Title: Mus musculus Cst12 Cystatin-12

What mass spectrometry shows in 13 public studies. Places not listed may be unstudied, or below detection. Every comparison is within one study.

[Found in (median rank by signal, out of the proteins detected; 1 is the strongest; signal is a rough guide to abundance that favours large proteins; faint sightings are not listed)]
• ascites [no. 500 of 1500 (2 studies, 440 to 570)]
• testis [no. 1400 of 5500 (8 studies, middle half 1100 to 2200)]
• sperm [no. 1700 of 4200 (3 studies, 1600 to 2900)]

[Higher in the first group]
• Stra8-Cre Rnu11 (U11 snRNA) knockout vs control — testes of postnatal day 14 mice — 1.7× (n=3)